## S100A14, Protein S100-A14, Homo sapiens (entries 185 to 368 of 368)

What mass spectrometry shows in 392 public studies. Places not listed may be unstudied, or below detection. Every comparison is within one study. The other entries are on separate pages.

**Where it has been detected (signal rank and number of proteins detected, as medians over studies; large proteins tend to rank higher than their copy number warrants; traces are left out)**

- SNU-C5 cells; rank 2600 of 8000 (1 study)
- Purkinje cells; rank 1700 of 3400 (1 study)
- Calu-3 cells; rank 2600 of 7400 (2 studies, 2400 to 2700)
- pancreatic stroma; rank 2200 of 5300 (1 study)
- Calu-3 cells (Homo sapiens with Severe acute respiratory syndrome coronavirus 2); rank 2600 of 7400 (4 studies, 1400 to 3500)
- LS174T cells; rank 2100 of 4700 (2 studies, 580 to 3600)
- SW48 cells; rank 1800 of 3400 (1 study)
- lung tumor; rank 1800 of 3500 (3 studies, 1600 to 2300)
- exocrine pancreas parenchyma; rank 1600 of 2500 (1 study)
- HBLAK cells; rank 1600 of 2400 (1 study)
- hepatocyte spheroids; rank 1800 of 3400 (2 studies, 1600 to 2100)
- trophoblast stem cells; rank 2100 of 4400 (1 study)
- mammary xenograft tumor (Homo sapiens with Mus musculus); rank 3000 of 8100 (1 study)
- Huh7 cells; rank 2800 of 7200 (3 studies, 2400 to 4700)
- T cells; rank 1800 of 3000 (2 studies, 890 to 2800)
- SCC61 cells; rank 1900 of 3300 (1 study)
- melanoma; rank 2800 of 6100 (2 studies, 1200 to 4300)
- urothelial tumoroids; rank 2200 of 3800 (1 study)
- low-grade serous ovarian carcinoma cell lines; rank 2700 of 5500 (1 study)
- SW1463 cells; rank 3400 of 8600 (1 study)
- Caco-2 cells; rank 2900 of 6300 (2 studies, 2200 to 3600)
- Panc 10.05 cells; rank 2700 of 5500 (1 study)
- sperm; rank 2600 of 5000 (3 studies, 980 to 3700)
- WaGa cells (Homo sapiens with Merkel cell polyomavirus); rank 2400 of 4000 (1 study)
- urothelial tumor cells; rank 2300 of 3700 (1 study)
- lung; rank 3600 of 8800 (3 studies, 3000 to 3800)
- KM12C cells; rank 3200 of 6800 (1 study)
- KM12SM cells; rank 3200 of 6700 (1 study)
- breast; rank 3200 of 6600 (2 studies, 3100 to 3400)
- SiHa cells (Homo sapiens with Human papillomavirus type 16); rank 2500 of 3900 (1 study)
- pancreatic stellate cells; rank 2600 of 4200 (1 study)
- EBC-1 cells; rank 2900 of 5000 (2 studies, 1400 to 4500)
- A549 cells (Homo sapiens with Severe acute respiratory syndrome coronavirus 2); rank 2800 of 4500 (1 study)
- intermediate monocytes; rank 2800 of 4100 (1 study)
- OV81.2 cells; rank 3900 of 7200 (1 study)
- placenta barrier model; rank 4000 of 7200 (1 study)
- liver spheroids; rank 3600 of 5900 (1 study)
- ovarian tumor; rank 4100 of 7300 (3 studies, 4100 to 4400)
- iPSC-derived astrocytes (Homo sapiens with JC polyomavirus); rank 4300 of 7600 (1 study)
- PC-3 cells; rank 4300 of 7200 (4 studies, 3200 to 5100)
- SW480 cells; rank 3600 of 5200 (1 study)
- substantia nigra; rank 3600 of 5200 (1 study)
- exocrine pancreas; rank 4200 of 6700 (1 study)
- anterior lens capsule; rank 3800 of 5500 (1 study)
- lung adenocarcinoma cells; rank 4300 of 7100 (2 studies, 3900 to 4800)
- AsPC-1 cells; rank 4400 of 6700 (1 study)
- thoracic aorta; rank 4500 of 6800 (1 study)
- cardiac organoids; rank 4400 of 6600 (1 study)

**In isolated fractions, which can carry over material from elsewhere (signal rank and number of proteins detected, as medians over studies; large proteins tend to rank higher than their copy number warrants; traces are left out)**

- MCF10A cells, extracellular vesicles; rank 18 of 1300 (2 studies, 16 to 21)
- SK-OV-3 cells, extracellular vesicles; rank 22 of 1200 (1 study)
- MCF-12F cells, mitochondria; rank 52 of 2100 (1 study)
- N/TERT keratinocytes, cell surface; rank 190 of 2800 (1 study)
- MCF7 cells, membrane and organelle fraction; rank 160 of 1800 (1 study)
- MCF7 cells, extracellular vesicles; rank 160 of 1500 (4 studies, 85 to 550)
- BxPC-3 cells, extracellular vesicles (Homo sapiens with Rattus norvegicus); rank 140 of 960 (1 study)
- colorectal cancer organoids, culture medium; rank 280 of 3700 (1 study)
- skin, amyloid fibril extract; rank 220 of 1900 (1 study)
- SK-BR-3 cells, membranes; rank 260 of 2500 (1 study)
- saliva, extracellular vesicles; rank 190 of 1100 (1 study)
- BxPC-3 cells, extracellular vesicles; rank 150 of 650 (1 study)
- HCT116 cells, membranes; rank 360 of 3100 (2 studies, 160 to 560)
- amniotic fluid, extracellular vesicles; rank 390 of 3400 (3 studies, 120 to 410)
- HPDE6-C7 cells, cell-derived extracellular matrix; rank 170 of 570 (1 study)
- urine, extracellular vesicles; rank 240 of 1100 (2 studies, 36 to 440)
- DOK cells, migrasomes; rank 380 of 2300 (1 study)
- PC-3 cells, extracellular vesicles; rank 280 of 1000 (1 study)
- HaCaT cells, culture medium; rank 330 of 1300 (1 study)
- MDA-MB-231 cells, mitochondria; rank 430 of 2100 (1 study)
- lung, extracellular vesicles; rank 440 of 1800 (1 study)
- Jurkat cells, SMA-resistant membranes; rank 410 of 1500 (1 study)
- bronchial epithelial cells, mucus; rank 690 of 4000 (1 study)
- 16HBE14o- cells, microvesicles (Homo sapiens with Mycobacteroides abscessus); rank 750 of 4500 (1 study)
- Caco-2 cells, membranes; rank 640 of 2600 (1 study)
- HCT116 cells, mitochondria; rank 700 of 2700 (1 study)
- nasal epithelial cells, mucus; rank 860 of 4000 (1 study)
- 16HBE14o- cells, microvesicles; rank 840 of 3800 (1 study)
- HCT116 cells, nucleus; rank 830 of 3500 (1 study)
- LS1034 cells, culture medium; rank 1500 of 5700 (1 study)

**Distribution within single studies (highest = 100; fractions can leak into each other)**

- breast cancer cell lines 100, upper aerodigestive tract cancer cell lines 98, esophagus cancer cell lines 82, large intestine cancer cell lines 48, down to central nervous system cancer cell lines 8
- RERF-LC-KJ cells 100, ABC-1 cells 15
- SK-BR-3 cells 100, HCC1954 cells 52, HCC70 cells 50, HCC1937 cells 36, down to BT-549 cells 12
- HCC1419 cells 100, SUM149PT cells 31, HCC38 cells 29, HCC1143 cells 28, down to MDA-MB-157 cells 12
- SUM185PE cells 100, HCC1937 cells 96, MDA-MB-453 cells 91, MDA-MB-468 cells 79, down to HCC2157 cells 24
- MDA-MB-415 cells 100, HCC1937 cells 43, BT-20 cells 33, MCF7 cells 3, down to T47D cells 1
- MDA-MB-453 cells extracellular vesicles 100, ZR-75 cells extracellular vesicles 85, MCF7 cells extracellular vesicles 5, MDA-MB-231 cells extracellular vesicles 1
- KYSE-270 cells 100, SU.86.86 cells 2, COR-L24 cells 1
- SK-BR-3 cells membranes 100, Caco-2 cells membranes 53, PNT2 cells membranes 28
- NUGC cells 100, MKN cells 20
- MCF7 cells 100, A431 cells 75
- HPAC cells 100, SW1990 cells 60, Panc 10.05 cells 33, AsPC-1 cells 13
- CaOV3 cells 100, NIH:OVCAR-3 cells 5
- MCF-12F cells mitochondria 100, MDA-MB-231 cells mitochondria 10, T47D cells mitochondria 6
- MCF10A cells 100, MDA-MB-231 cells 1, BT-549 cells 1

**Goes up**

- day 13 vs day 7 of culture, cells from healthy lungs, in primary human alveolar type 2 epithelial cells cultured in decellularized human lung slices (newly synthesized proteins): 2.2-fold (n=5)
- about 31-33 weeks vs about 20 weeks of gestation, in albumin-depleted amniotic fluid from pregnant women: 1.9-fold (n=7)
- about 31-33 weeks vs about 26 weeks of gestation, in albumin-depleted amniotic fluid from pregnant women: 1.6-fold (n=7)
- term vs second trimester gestation, in extracellular vesicles isolated from human amniotic fluid: 2.1-fold (n=6)
- differentiated cells vs stem cells, in differentiated epithelial cells of human colon organoids grown in vitro vs stem cells of human colon organoids grown in vitro: 2.2-fold (n=3)
- embryoid body differentiation vs undifferentiated stem cells, in embryoid bodies differentiated from human HS980 embryonic stem cells vs human HS980 embryonic stem cells: 2.3-fold (n=3)
- neoplastic parenchyma vs histologically healthy acinar parenchyma, in microdissected parenchymal regions of pancreas from pancreatic ductal adenocarcinoma patients: 4.1-fold (n=9)
- 5 µM clomiphene citrate (24 h) vs untreated, in secretome of human fallopian tube secretory epithelial cells expanded in culture from tubal tissue: 1.9-fold (n=3)
- hydrocortisone (2.75 µM, 48 h) vs vehicle, in human H1944 lung adenocarcinoma cells grown after hormone deprivation: 3-fold (n=3)
- conditioned medium from UVA-irradiated NHEK vs from non-irradiated NHEK, in human HaCaT keratinocyte cell line: 1.5-fold (n=7)
- auxin-induced UPF1 depletion (18 h) vs DMSO, in human HCT116 cells with auxin-inducible degron-tagged UPF1: 1.6-fold (n=5)
- auxin-induced UPF1 depletion (24 h) vs DMSO, in human HCT116 cells with auxin-inducible degron-tagged UPF1: 1.9-fold (n=4)
- serum-free substitute vs fetal bovine serum at seeding, 1 week culture, in 3D spheroids of primary human hepatocytes: 2.6-fold (n=4)
- PHD2 and GSTP1 double knockout vs control, in human HT29 colorectal cancer cells: 2.4-fold (n=3)
- induced hepatocytes vs iPSCs, both control, in induced hepatocytes differentiated from human iPSCs in culture vs human induced pluripotent stem cells: 22-fold (n=5)
- pro-fibrotic conditions (no bFGF, higher seeding density) vs control (bFGF), in decellularized extracellular matrix deposited by iPSC-derived cardiac fibroblasts: 2.9-fold (n=3)
- passage 0 vs day 17 of differentiation, in human induced pluripotent stem cells differentiated into keratinocytes in culture: 2.3-fold (n=5)
- day 4 of differentiation vs day 0 iPSCs, in human Ff-I01 iPSCs differentiated into hepatocyte-like cells in 2D culture: 8.9-fold (n=2)
- day 7 of differentiation vs day 0 iPSCs, in human Ff-I01 iPSCs differentiated into hepatocyte-like cells in 2D culture: 23-fold (n=3)
- day 9 of differentiation vs day 0 iPSCs, in human Ff-I01 iPSCs differentiated into hepatocyte-like cells in 2D culture: 51-fold (n=3)
- day 11 of differentiation vs day 0 iPSCs, in human Ff-I01 iPSCs differentiated into hepatocyte-like cells in 2D culture: 61-fold (n=3); this study has 3 more such comparisons
- 100 nM CG-428 (2 h) vs DMSO, in human KM-12 colorectal cancer cells: 1.7-fold (n=3)
- FGF2 (24 h) vs control, in human MCF-7 breast cancer cells: 5.7-fold (n=3)
- FGF4 (24 h) vs control, in human MCF-7 breast cancer cells: 4.8-fold (n=3)
- day 59 duct-like organoids vs day 13 pancreatic progenitors, in pancreatic cells differentiated in vitro from human embryonic stem cell line HUES8: 24-fold (n=3)
- 5 uM brequinar (7 days) vs DMSO, in human PaTu-8902 pancreatic cancer cells: 2.2-fold (n=3)
- signet ring carcinoma cells vs non-cancerous epithelial cells, in laser-microdissected cells from formalin-fixed prostate tissue of a patient with signet ring cell carcinoma: 11-fold (n=3)
- abrocitinib 4 weeks vs before treatment, lesional skin, in skin tape strips from adults with moderate-to-severe atopic dermatitis, abrocitinib arm: 2.2-fold (n=11)
- hypoxia vs normoxia, both at pH 7.4, in human SW1222 colorectal cancer cells: 2-fold (n=3)
- hypoxia vs normoxia, both at pH 6.4, in human SW1222 colorectal cancer cells: 1.9-fold (n=3)
- acidic pH 6.4 vs pH 7.4, both in hypoxia, in human SW1222 colorectal cancer cells: 1.9-fold (n=3)
- 100 mM ethanol for 48 h vs untreated, in human VL-17A cells (HepG2 derivative overexpressing alcohol dehydrogenase and CYP2E1): 2.8-fold (n=5)
- TA shRNA knockdown vs no knockdown, both with doxycycline for 9 days, in human WaGa Merkel cell carcinoma cells: 2.4-fold (n=3)
- TA shRNA knockdown vs wild type (10 days), in human WaGa Merkel cell carcinoma cells: 1.8-fold (n=3)
- etoposide-resistant WERI-ETOR vs parental WERI-RB1, in human WERI-RB1 retinoblastoma cells: quantified only in WERI-ETOR (n=5)

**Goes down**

- 22Rv1 prostate cancer cells vs benign RWPE-1 cells, both in MEM, in human 22Rv1 prostate cancer cells vs human RWPE-1 benign prostate epithelial cells: quantified only in RWPE-1 MEM (n=3)
- TGF-β1 (2 ng/ml, days 7-13) vs untreated, both at day 13, in primary human alveolar type 2 epithelial cells cultured in decellularized human lung slices (newly synthesized proteins): 2-fold (n=4)
- BT-549 triple-negative breast cancer cells vs non-tumorigenic MCF-10A cells, in human BT-549 breast cancer cells vs human MCF-10A breast epithelial cells: 320-fold (n=9)
- RS-35d (20 µM, 24 h) vs DMSO vehicle, in human BxPC-3 pancreatic ductal adenocarcinoma cells: 1.5-fold (n=3)
- colon tumour vs non-tumour mucosa, in extracellular vesicles isolated from the interstitium of human colon tissue: 2.1-fold (n=10)
- primary colorectal cancer tumour vs normal colon tissue, in formalin-fixed paraffin-embedded tissue from colorectal cancer patients: 2-fold (n=16)
- colorectal cancer tumor vs adjacent normal tissue, in colon tissue from colorectal cancer patients: 1.6-fold (n=45)
- covalent PIN1 inhibitor CL41 vs DMSO, in cultured human cells: 1.5-fold (n=2)
- covalent PIN1 inhibitor CL71 vs DMSO, in cultured human cells: 1.5-fold (n=2)
- covalent PIN1 inhibitor CL74 vs DMSO, in cultured human cells: 1.3-fold (n=2)
- active eosinophilic esophagitis vs controls without active disease, in esophageal biopsies from people: 1.6-fold (n=15)
- Barrett's esophagus vs normal esophagus, in esophageal biopsies from humans: 9.2-fold (n=5)
- eosinophilic esophagitis vs healthy control, in esophageal epithelial biopsies from adults: 1.6-fold (n=10)
- IL-1β vs vehicle control, in culture medium of human HaCaT keratinocytes: 1.5-fold (n=5)
- gefitinib-resistant HCC827/GR vs parental HCC827, in human HCC827 lung adenocarcinoma cells: quantified only in HCC827 parental (n=3)
- CSC-enriched spheroids in serum-free 3D culture vs adherent parental cells in serum-containing medium, in human HCT116 colorectal cancer cells: 2.2-fold (n=3)
- HNF4A DNA-binding domain deletion vs wild type, at day 9, in hepatic progenitor cells (day 9 of differentiation) derived from human embryonic stem cells: 5-fold (n=4)
- HNF4A SUMO consensus motif mutant (K365R, D367A) vs wild type, at day 9, in hepatic progenitor cells (day 9 of differentiation) derived from human embryonic stem cells: 1.5-fold (n=4)
- HNF4A DNA-binding domain deletion vs wild type, at day 16, in immature hepatocytes (day 16 of differentiation) derived from human embryonic stem cells: 2.3-fold (n=4)
- apical-out suspension culture vs Matrigel culture, both in differentiation medium for 6 days, in human jejunal enteroids derived from adult stem cells: 2-fold (n=4)
- hepatocellular carcinoma vs intrahepatic cholangiocarcinoma on normal liver, in fresh-frozen tumour tissue from patients with liver or bile duct cancers: 9.6-fold (n=6)
- large cell neuroendocrine carcinoma vs adenocarcinoma, in early-stage non-small cell lung cancer tumours: 2.1-fold (n=10)
- TGF-β1 (10 days) vs untreated, in human MCF10A cells: 6.3-fold (n=2)
- long-term estrogen-deprived (LTED) vs parental, both serum-starved and unstimulated, in human MCF7 breast cancer cells: 7.2-fold (n=3)
- tamoxifen-resistant (TAMR) vs parental, both serum-starved and unstimulated, in human MCF7 breast cancer cells: 7.9-fold (n=3)
- long-term estrogen-deprived (LTED) cells in their own estrogen-free medium vs parental cells in normal medium, in human MCF7 breast cancer cells: 2.7-fold (n=3)
- tamoxifen-resistant (TAMR) cells with 4-hydroxytamoxifen vs parental cells in normal medium, in human MCF7 breast cancer cells: 8.3-fold (n=3)
- long-term estrogen deprivation vs parental regular medium, in human MCF7 breast cancer cells: 9-fold (n=3)
- MDA-MB-231 triple-negative breast cancer cells vs non-tumorigenic MCF-10A cells, in human MDA-MB-231 breast cancer cells vs human MCF-10A breast epithelial cells: 220-fold (n=9)
- IFN-γ (48 h) vs no IFN-γ, both with negative control siRNA, in human NCI-H1944 lung adenocarcinoma cells: 1.3-fold (n=3)
- IFN-γ (48 h) vs no IFN-γ, both with PTP4A1 siRNA, in human NCI-H1944 lung adenocarcinoma cells: 1.5-fold (n=3)
- PC3 prostate cancer cells vs benign RWPE-1 cells, both in MEM, in human PC3 prostate cancer cells vs human RWPE-1 benign prostate epithelial cells: 9.5-fold (n=3)
- 0.22 um filtration vs non-processed, in stimulated whole saliva pooled from healthy adult volunteers: quantified only in Non-processed (n=3)

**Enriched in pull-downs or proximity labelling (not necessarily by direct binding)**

- CD9-TurboID vs cytosolic TurboID, 30 min biotin, in streptavidin pull-downs of biotinylated proteins from CD9-knockout human A549 lung epithelial cells: quantified only in CD9 uninfected 30 min (n=3)
- CD9-TurboID vs cytosolic TurboID, 60 min biotin, in streptavidin pull-downs of biotinylated proteins from CD9-knockout human A549 lung epithelial cells: quantified only in CD9 uninfected 60 min (n=3)
- CD9-TurboID vs cytosolic TurboID, 240 min biotin, in streptavidin pull-downs of biotinylated proteins from CD9-knockout human A549 lung epithelial cells: quantified only in CD9 uninfected 240 min (n=3)
- PRICKLE2 miniTurboID vs miniTurboID alone, in streptavidin pull-downs of biotinylated proteins from human HEK293 T-REx cells expressing miniTurboID-V5: 3.3-fold (n=5)
- 3D spheroids (tumor-initiating cell enriched) vs 2D culture, in human L3.6pl pancreatic cancer cells: 1.9-fold (n=2)
- V5-CT45 pull-down vs V5 alone, in anti-V5 pull-downs from human OVCAR5 ovarian cancer cells: quantified only in OVCAR5 V5-CT45 (n=3)

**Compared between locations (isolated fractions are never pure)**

- late vs early endosomes, infected without amphotericin B, in Homo sapiens A549 cells: 2.8-fold higher (n=3)
- adipocyte-fraction EVs vs stromal vascular fraction EVs, in Homo sapiens extracellular vesicles: 4.1-fold lower (n=11)
- immune-enriched vs tumor-enriched cellular neighborhood, in archival FFPE triple-negative breast cancer tissue, laser-microdissected cellular neighborhoods: 4.3-fold higher (n=4)
- nucleus vs cytosol, resting cells, in Homo sapiens CD4+ T cells: 2.1-fold higher (n=3)
- cultured fibroblasts vs cultured keratinocytes, in Homo sapiens: quantified only in keratinocytes (n=5)
- fibroblastic foci vs IPF alveoli, in laser-capture microdissected formalin-fixed lung tissue from humans: 3.7-fold lower (n=12)
- HCT116 vs HCT15 cells, both with BSA vehicle, in Homo sapiens: 1.7-fold higher (n=6)
- MDA-MB-231 exosomes vs MCF7 exosomes, in Homo sapiens extracellular vesicles: 4.1-fold lower (n=4)
- MDA-MB-453 exosomes vs MCF7 exosomes, in Homo sapiens extracellular vesicles: 18-fold higher (n=4)
- PC3 vs 22RV1 cells, both vehicle controls in full medium, in Homo sapiens: 9.2-fold lower (n=2)
- SCC-25 cells vs HSC-6 cells, in Homo sapiens: 2.6-fold lower (n=3)
- large extracellular vesicles vs cell lysate, in human SW620 colorectal cancer cells: quantified only in SW620 lEV (n=3)
- type 2 vs type 1 fibres, before training, in Homo sapiens: 3-fold lower (n=4)
- ZR-75 exosomes vs MCF7 exosomes, in Homo sapiens extracellular vesicles: 15-fold higher (n=4)

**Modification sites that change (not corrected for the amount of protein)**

- S44 phosphorylation (Q9HCY8): 10% serum (10 min) vs untreated, in human HaCaT cells: 9.2-fold lower (n=4)
- S77 phosphorylation (Q9HCY8): 10% serum (10 min) vs untreated, in human BT-474 cells: 3.1-fold lower (n=4)
- T40 phosphorylation (Q9HCY8): 10% serum (10 min) vs untreated, in human HaCaT cells: 8.5-fold higher (n=4)